== Plasmodium falciparum SEC11 (Signal peptidase complex catalytic subunit SEC11) ==

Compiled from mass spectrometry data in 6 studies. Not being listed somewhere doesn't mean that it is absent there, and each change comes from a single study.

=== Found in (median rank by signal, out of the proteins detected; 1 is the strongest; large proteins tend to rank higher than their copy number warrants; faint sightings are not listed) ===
* gametocytes  rank 360 of 4300 (1 study)
* cultured cells  rank 790 of 3800 (2 studies, 730 to 840)
* ookinetes  rank 490 of 1400 (1 study)
* asexual blood stage (Plasmodium falciparum with Homo sapiens)  rank 1300 of 5900 (1 study)
* stage V gametocytes  rank 1400 of 2300 (1 study)

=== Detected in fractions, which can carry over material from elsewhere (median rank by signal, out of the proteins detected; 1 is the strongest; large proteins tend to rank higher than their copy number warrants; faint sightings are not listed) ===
* gametocytes, 35-45% sucrose fraction  rank 140 of 1700 (1 study)
* gametocytes, 45-60% sucrose fraction  rank 140 of 1700 (1 study)
* gametocytes, 25-35% sucrose fraction  rank 220 of 1600 (1 study)